Title: Pseudomonas aeruginosa fadD2 Long-chain-fatty-acid--CoA ligase

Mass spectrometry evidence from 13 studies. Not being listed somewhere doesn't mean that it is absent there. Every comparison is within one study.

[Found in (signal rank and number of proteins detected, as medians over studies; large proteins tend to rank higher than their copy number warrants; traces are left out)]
- pellicle biofilm — #770 of 1800 (1 study)
- cultured cells — #1200 of 3300 (9 studies, middle half 920 to 1300)
- cultured cells (Pseudomonas aeruginosa with Pseudomonas phage WCHPA-P1) — #2000 of 3400 (1 study)
- cultured cells (Pseudomonas aeruginosa with Pseudomonas phage phiKZ) — #1900 of 3000 (2 studies, 1700 to 2200)

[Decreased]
- oxaborole-resistant mutant 10 vs wild type, in Pseudomonas aeruginosa cultured in LB medium to early stationary phase: 2× (n=4)
- oxaborole-resistant mutant 11 vs wild type, in Pseudomonas aeruginosa cultured in LB medium to early stationary phase: 1.7× (n=4)

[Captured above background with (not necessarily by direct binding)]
- heme probe IW28 vs DMSO, in probe-labelled, biotin-enriched proteins from Pseudomonas aeruginosa PAO1 cells: 2.1× (n=4)